== Grx5 Glutaredoxin-related protein 5, mitochondrial, Drosophila melanogaster ==

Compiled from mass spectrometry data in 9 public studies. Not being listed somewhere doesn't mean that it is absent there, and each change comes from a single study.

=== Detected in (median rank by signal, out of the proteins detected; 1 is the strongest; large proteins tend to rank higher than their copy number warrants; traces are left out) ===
- flight muscle: #490 of 2200 (1 study)
- testis: #800 of 5700 (1 study)
- S2 cells (Drosophila melanogaster with Cricket paralysis virus): #870 of 1400 (1 study)
- S2 cells: #890 of 1400 (1 study)
- S2R+ cells: #1600 of 4200 (1 study)
- prepupa: #2500 of 6900 (1 study)
- head: #3600 of 5800 (2 studies, 3000 to 4300)

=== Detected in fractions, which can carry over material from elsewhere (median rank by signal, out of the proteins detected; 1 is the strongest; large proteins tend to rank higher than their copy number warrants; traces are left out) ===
- L2-4 cells, membranes: #660 of 3900 (1 study)

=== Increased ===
- Drosophila S2R+ cells; Fl(2)d knockdown vs lacZ control knockdown: 1.6-fold (n=4)

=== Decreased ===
- dissected guts of adult male Drosophila melanogaster; P. entomophila infection (6 h) vs uninfected: 1.7-fold (n=5)